Title: Lipids of mouse ear skin (wild-type C57BL/6J, negative ion mode)

Ear skin was taken from young adult male wild-type C57BL/6J mice. Lipids were extracted with methanol and chloroform, separated by reversed-phase liquid chromatography and detected by tandem mass spectrometry in negative ion mode. Lipids were annotated with the MS-DIAL software and its lipid spectral library. Ear skin comprises epidermis, dermis, sebaceous glands, cartilage and a little fat.

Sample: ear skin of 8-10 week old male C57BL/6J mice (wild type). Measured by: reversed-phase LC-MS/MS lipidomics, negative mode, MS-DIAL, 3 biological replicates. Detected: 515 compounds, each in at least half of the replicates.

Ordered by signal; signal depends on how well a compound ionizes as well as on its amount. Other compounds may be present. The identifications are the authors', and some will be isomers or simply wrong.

1. FA 16:0
2. FA 18:1
3. FA 18:0
4. FA 24:0
5. Cer 17:1;O2/26:0
6. FA 18:2
7. Cer 17:1;O2/26:0;O
8. FA 16:1
9. Cer 16:1;O2/26:0
10. FA 26:0
11. Cer 17:0;O2/26:0
12. Cer 16:1;O2/26:0;O
13. Cer 18:1;O2/26:0
14. Cer 17:1;O2/24:0
15. FA 20:4
16. PC 16:0_18:2
17. PC 16:0_18:1
18. FA 25:0
19. FA 22:0
20. Cer 18:0;O2/26:0
21. FA 22:6
22. PI 18:0_20:4
23. Cer 17:1;O2/16:0;O
24. Cholesterol sulfate
25. Cer 18:1;O2/26:0;O
26. SM 18:1;O2/16:0
27. FA 20:1
28. PE 18:1_18:1
29. FA 23:0
30. PC 18:1_18:2
31. PE O-16:1/20:4
32. SM 18:1;O2/24:0
33. Cer 18:1;O2/16:0;O
34. PC 16:0_22:6
35. PC 18:1_18:1
36. SM 33:1;O3
37. Cer 16:1;O2/24:0
38. LPC 16:0
39. Cer 17:0;O2/26:0;O
40. HexCer 18:1;O2/24:0
41. PE 18:1_18:2
42. PC 16:0_16:1
43. Cer 17:0;O2/24:0
44. PE O-18:2/20:4
45. PE 18:0_20:4
46. PC 16:0_16:0
47. PC 24:0_18:2
48. Cer 16:0;O2/26:0;O
49. PC 24:0_18:1
50. FA 14:0
51. PC 18:0_18:2
52. PC 18:2_18:2
53. SM 18:1;O2/24:1
54. PE O-16:1/18:1
55. Cer 18:1;O2/24:1
56. PS 18:0_18:1
57. Cer 18:0;O2/18:0
58. PC 16:0_20:4
59. Cer 17:1;O2/24:0;O
60. PC 18:0_18:1
61. PS 18:0_18:2
62. PE O-18:2/18:1
63. PE O-16:1/22:6
64. PE 18:0_22:6
65. Cer 20:0;O2/20:0
66. Cer 18:0;O2/26:0;O
67. LPC 18:0
68. FA 20:0
69. PE O-18:1/20:4
70. PE 18:1_22:6
71. PI 16:0_18:2
72. LPC 24:0
73. Cer 20:0;O2/18:0
74. PE 16:0_22:6
75. PS 18:0_22:6
76. PE 18:1_20:4
77. PC 16:1_16:1
78. Cer 18:0;O3/16:0;O
79. Cer 17:1;O2/28:0
80. SM 34:1;O3
81. PC 18:0_22:6
82. FA 22:1
83. LPE 18:1
84. FA 20:3
85. PE 16:1_18:1
86. Cer 18:1;O2/16:0
87. FA 22:5
88. PC 18:0_20:4
89. PI 16:0_20:4
90. PI 18:1_18:1
91. PS 18:0_20:4
92. FA 17:0
93. PE 16:0_18:1
94. PI 18:0_16:1
95. HexCer 17:1;O2/26:0
96. PC 17:0_18:1
97. FA 20:5
98. PE 18:0_18:1
99. Cer 17:0;O2/16:0;O
100. SM 18:1;O2/24:2
101. LPE 18:0
102. PI 18:1_20:4
103. FA 18:3
104. PE O-18:2/18:2
105. Cer 18:1;O2/18:0
106. PC 18:1_20:4
107. PE O-18:2/22:6
108. HexCer 42:0;O3
109. FA 17:1
110. SM 17:1;O2/16:0
111. FA 20:2
112. PI 18:0_20:3
113. Cer 18:0;O3/16:0
114. FA 14:1
115. Cer 18:0;O3/23:0
116. PE O-16:1/18:2
117. PE O-18:1/18:1
118. Cer 17:0;O2/28:0
119. Cer 16:1;O2/16:0;O
120. CerEOS 17:1;O2/32:0;O/18:2
121. SM 18:1;O2/18:0
122. HexCer 21:0;O2/19:1;O
123. PI 18:0_18:1
124. FA 24:1
125. FA 28:0
126. LPE O-16:1
127. LPC 18:1
128. PC 17:1_18:1
129. PE O-18:1/22:6
130. FA 21:0
131. FA 15:0
132. PC 14:0_16:0
133. PC 16:0_17:1
134. LPE O-18:2
135. PE 16:0_20:4
136. HexCerEOS 18:1;O2/34:1;O/18:2
137. PC 16:1_18:2
138. Cer 18:0;O2/16:0
139. SM 17:1;O2/23:0
140. Cer 18:1;O2/28:0
141. Cer 17:1;O2/16:0
142. PE 16:1_22:6
143. Cer 18:0;O2/16:0;O
144. CerEOS 18:1;O2/34:1;O/18:2
145. FA 22:4
146. PE 24:0_20:4
147. PE O-18:2/20:5
148. PC 24:0_20:4
149. Cer 17:1;O2/28:0;O
150. HexCer 41:1;O2
151. SM 32:1;O3
152. PG 16:0_18:1
153. PI 18:1_18:2
154. PS 18:0_16:1
155. PS 18:0_20:3
156. Cer 17:1;O2/23:0;O
157. PE 18:1_20:1
158. PI 18:0_22:6
159. PC 18:2_20:4
160. Cer 45:1;O3
161. CerEOS 17:1;O2/34:1;O/18:2
162. LPE 16:0
163. PC 18:2_22:6
164. HexCer 18:1;O2/24:1
165. HexCer 18:1;O2/26:0
166. FA 19:0
167. PE O-16:1/16:1
168. HexCerEOS 17:1;O2/34:1;O/18:2
169. PC 15:0_18:2
170. PS 18:0_22:5
171. CerEOS 18:1;O2/32:0;O/18:2
172. LPC 18:2
173. PE 18:2_18:2
174. SM 18:1;O2/23:0
175. PC 18:1_22:6
176. Cer 18:1;O2/34:1;O
177. SM 17:1;O2/24:1
178. CL 18:2_18:2_18:2_18:2
179. SM 38:1;O2
180. Cer 17:1;O2/34:1;O
181. Cer 17:1;O2/32:0;O
182. FA 19:1
183. SM 32:1;O2
184. SM 43:1;O2
185. Cer 17:1;O2/33:0;O
186. PE O-16:1/22:4
187. Cer 18:1;O2/20:0
188. Cer 17:1;O2/22:0
189. PC 20:1_18:2
190. PG 18:1_18:1
191. Cer 18:0;O3/17:0;O
192. HexCer 43:0;O2
193. Cer 18:0;O2/28:0
194. PC 14:0_16:1
195. PC 16:0_18:0
196. LPC 22:0
197. CerEOS 17:1;O2/36:1;O/18:2
198. PE O-18:1/22:5
199. PC 18:0_20:3
200. PS 24:0_18:2
201. Cer 17:0;O3/16:0;O
202. PE 16:1_18:2
203. PC 15:0_16:0
204. PC 16:0_24:0
205. LPE 20:4
206. LPE O-18:1
207. Cer 18:0;O3/17:0
208. PE 17:1_18:1
209. SM 16:2;O2/18:0
210. FA 27:0
211. CerEOS 17:1;O2/34:0;O/18:2
212. PC 18:2_20:2
213. Cer 18:2;O2/24:1
214. PE 18:0_22:5
215. Cer 18:1;O2/33:0;O
216. HexCer 42:1;O2
217. PE O-18:2/22:5
218. HexCer 18:1;O2/22:0
219. PE 16:1_16:1
220. LPS 18:0
221. FA 26:1
222. PE O-17:1/20:4
223. PI 18:0_17:1
224. PC O-16:1/20:4
225. FA 36:1
226. PI 16:1_16:1
227. LPC 16:1
228. PE 18:0_20:3
229. PC 23:0_18:2
230. PE O-16:1/20:5
231. Cer 18:1;O2/26:1
232. Cer 17:1;O2/36:1;O
233. PC 16:0_20:5
234. PE 18:1_24:1
235. Cer 15:0;O2/26:1;O
236. SHexCer 42:2;O2
237. PC 18:1_20:1
238. PI 16:0_22:6
239. PE 20:1_18:2
240. FA 34:1
241. PC 25:0_18:1
242. HexCer 21:1;O2/17:1;O
243. PS 18:1_18:2
244. PE 16:0_16:1
245. HexCer 44:0;O2
246. HexCer 17:0;O2/17:1;O
247. SM 44:1;O2
248. PC O-18:1/16:0
249. FA 30:0
250. Cer 16:0;O/16:0;O
251. HexCer 33:1;O3
252. CL 18:1_18:2_18:2_18:2
253. Cer 18:1;O2/28:0;O
254. FA 32:1
255. PC 22:0_18:2
256. Cer 17:1;O2/26:1
257. PS 18:0_22:4
258. PC 17:1_18:2
259. PI 18:0_22:5
260. PC 20:0_18:2
261. LPE 18:2
262. HexCerEOS 17:1;O2/36:1;O/18:2
263. Cer 18:1;O2/36:1;O
264. PI 17:0_20:4
265. FA 21:1
266. PG 18:1_20:1
267. PS 16:1_18:1
268. PG 22:6_22:6
269. HexCer 18:1;O2/16:0
270. Cer 17:1;O2/24:1
271. PC 26:0_18:1
272. PS 24:0_18:1
273. SM 34:0;O2
274. LPC 23:0
275. LPI 18:0
276. SM 16:1;O2/24:1
277. Cer 16:0;O2/24:0
278. Cer 18:1;O2/26:1;O
279. PE O-18:3_22:6
280. PI 16:0_16:1
281. Cer 17:1;O2/30:0
282. Cer 17:0;O2/22:0
283. PG 18:1_18:2
284. SM 18:1;O2/21:0
285. PC 26:0_18:2
286. CerEOS 18:1;O2/36:1;O/18:2
287. CerEOS 17:1;O2/31:0;O/18:2
288. FAHFA 18:2/26:0
289. Cer 18:2;O2/25:0;O
290. Cer 52:1;O3
291. PS 22:0_18:1
292. SHexCer 42:1;O2
293. HexCer 38:1;O2
294. Cer 16:1;O2/24:0;O
295. FA 32:0
296. Cer 18:0;O3/20:0
297. PG 18:2_18:2
298. HexCerEOS 18:1;O2/36:1;O/18:2
299. HexCer 42:2;O3
300. HexCer 18:1;O2/18:0
301. Cer 17:1;O2/18:0
302. PE 16:1_20:4
303. PE 22:0_20:4
304. SM 35:1;O2
305. Cer 18:2;O2/16:0
306. PE 24:0_18:1
307. CerEOS 17:1;O2/30:0;O/18:2
308. PI 17:0_16:2
309. Cer 17:0;O2/24:0;O
310. PC 18:1_19:1
311. PE 18:0_22:4
312. HexCer 18:1;O2/24:2
313. PC 20:0_18:1
314. HexCer 40:0;O3
315. PS 18:1_20:2
316. LPE 22:6
317. PE 17:0_18:1
318. Cer 18:0;O3/21:0;O
319. PE O-20:1/18:1
320. SM 34:2;O3
321. SM 34:0;O3
322. LPE 16:1
323. PC O-18:2/22:6
324. Cer 18:1;O2/18:0;O
325. CerEOS 17:1;O2/26:0;O/18:2
326. PG 16:0_18:2
327. Cer 18:1;O2/30:0
328. PC 22:1_18:2
329. PI O-18:1/18:2
330. PE O-20:1_20:4
331. PE 17:1_18:2
332. CL 18:1_18:1_18:2_18:2
333. LPC 17:0
334. Cer 18:0;O3/20:0;O
335. Cer 18:0;O2/18:0;O
336. FA 30:1
337. PI 18:0_20:1
338. PE 22:0_18:1
339. PS 19:0_18:1
340. FA 38:1
341. PC O-20:0/18:0
342. SHexCer 36:1;O2
343. LPC 26:0
344. PE O-15:1_20:4
345. PC O-16:1/18:1
346. HexCerEOS 17:1;O2/32:0;O/18:2
347. Cer 18:1;O3/16:0;O
348. Cer 17:0;O2/30:0
349. PI 16:1_18:2
350. PC O-16:0/20:4
351. PC 18:0_22:5
352. PS 18:1_20:4
353. PE O-16:1/20:3
354. PE O-18:3_22:5
355. PE O-18:2/20:2
356. Cer 16:1;O2/16:0
357. PC 19:0_18:1
358. PC O-16:0/22:5
359. LPE O-18:3
360. Cer 18:1;O2/34:1
361. HexCerEOS 18:1;O2/32:0;O/18:2
362. PC O-18:1/20:4
363. HexCer 16:1;O2/26:2;O
364. PE O-18:2_20:3
365. Cer 18:0;O2/14:0;O
366. PE O-15:1/18:1
367. SM 37:1;O2
368. PS 18:1_21:1
369. PI 18:1_22:6
370. FA 28:1
371. Cer 17:1;O2/32:0
372. PS 21:0_18:1
373. PE O-18:0/18:1
374. PI 18:0_20:2
375. PG 18:2_22:6
376. SM 17:0;O2/19:2
377. PS 17:1_18:1
378. Cer 18:2;O2/16:0;O
379. PC 18:1_22:5
380. PC O-22:0/18:1
381. CL 36:3_38:7
382. Cer 18:2;O2/18:0
383. PS 16:0_22:5
384. PC O-16:0/16:0
385. PE O-18:1_22:4
386. Cer 18:1;O2/27:0
387. PS 42:9
388. PC 15:0_16:1
389. PE O-17:1/18:1
390. HexCer 43:1;O2
391. Cer 18:0;O3/18:0;O
392. PC 16:2_18:2
393. PC 46:4
394. PS 16:0_22:6
395. FA 15:1
396. PG 18:0_18:1
397. CerEOS 16:1;O2/34:1;O/18:2
398. PC O-16:1/22:6
399. Cer 22:0;O2/16:0;O
400. PC 19:0_18:2
401. LPC 20:0
402. Cer 18:1;O2/17:0;O
403. SM 41:3;O2
404. LPC 25:0
405. PI O-18:0/16:1
406. FA 19:2
407. HexCerEOS 50:2;O2;O/18:2
408. PC O-26:0/11:0
409. FA 24:6
410. PC O-16:1/16:1
411. PI 37:2
412. LPS 24:0
413. PE O-20:3/22:6
414. PE 15:0_18:1
415. LPC 15:0
416. PE 17:0_20:4
417. PI 17:0_16:1
418. PI O-42:10
419. CL 36:3_38:5
420. HexCer 44:2;O2
421. PI 18:1_19:1
422. PE O-17:1/22:6
423. PC 19:1_18:2
424. LPE 20:1
425. HexCer 40:0;O2
426. PE 18:1_22:1
427. HexCerEOS 51:1;O2;O/18:2
428. Cer 18:0;O2/30:0
429. SM 44:2;O3
430. PC O-18:1_18:2
431. FA 40:1
432. Cer 17:1;O2/20:0
433. CL 30:3_44:6
434. PC 24:1_18:2
435. PE 18:1_19:1
436. PC 17:0_22:6
437. PC O-16:0/22:6
438. Cer 18:0;O3/22:0
439. Cer 31:1;O3
440. PE 18:1_24:2
441. HexCer 45:1;O2
442. PS 18:1_19:1
443. PS 22:6_22:6
444. PS 22:5_22:6
445. FA 29:0
446. PE 23:0_20:4
447. Cer 16:0;O3/24:1
448. CL 32:2_34:2
449. Cer 17:1;O2/15:0
450. CL 34:3_36:3
451. PI O-18:1/20:4
452. Cer 18:2;O2/22:0
453. PE O-17:2_18:1
454. Cer 16:1;O2/23:0;O
455. FA 22:2
456. OxPC 18:1_18:0;O
457. PE O-17:1_18:2
458. Cer 36:0;O3
459. PC 14:0_14:0
460. PE O-17:2_20:4
461. PE 22:0_18:2
462. PE 24:1_20:4
463. FA 17:2
464. FA 34:0
465. LPC 20:4
466. PG 18:0_20:4
467. FA 18:4
468. PE O-16:2/16:1
469. GM3 42:2;O2
470. CerEOS 44:1;O2;O/18:2
471. Cer 19:0;O3/20:0
472. PE O-15:1/18:2
473. HexCer 16:1;O2/36:1;O
474. PE O-17:1/22:5
475. CerEOS 17:1;O2/25:0;O/18:2
476. LPC 14:0
477. PI 18:1_22:5
478. PG 16:1_18:1
479. CerEOS 17:1;O2/38:1;O/18:2
480. GM3 42:1;O2
481. HexCer 53:2;O3
482. PG 22:5_22:6
483. PI 36:5
484. FA 24:5
485. LPC 22:6
486. LPC 20:1
487. CerEOS 17:1;O2/36:2;O/18:2
488. LPS 18:1
489. PI 16:0_20:5
490. HexCer 54:2;O3
491. CerEOS 54:3;O2;O/18:2
492. PE O-18:3/16:1
493. GM3 34:1;O2
494. PE 19:1_18:2
495. LPC 24:1
496. Cer 18:1;O2/32:0
497. Cer 18:1;O2/20:1
498. PE 16:0_20:5
499. CL 18:1_18:2_18:1_20:3
500. HexCerEOS 18:1;O2/34:0;O/18:2
501. LPE 22:5
502. CerEOS 16:1;O2/30:0;O/18:2
503. FA 38:2
504. PE O-16:2_20:5
505. CerEOS 49:1;O2;O/18:2
506. Cer 17:0;O3/20:0
507. PE O-18:1_20:3
508. CerEOS 52:3;O2;O/18:2
509. OxPC 16:0_18:2+2O
510. PE 22:1_18:2
511. FA 31:0
512. Cer 49:0;O2
513. CerEOS 18:1;O2/38:1;O/18:2
514. FA 42:1
515. Cer 19:1;O3/19:0;O

Free fatty acids and ceramides carrying very-long 26:0 amide chains lead the list, with cholesterol sulfate, hydroxylated ceramides and ester-linked omega-hydroxy acylceramides (CerEOS) further down. These are the lipids of the epidermal permeability barrier. Free fatty acids ionize readily in negative mode, so their rank overstates them relative to phospholipids.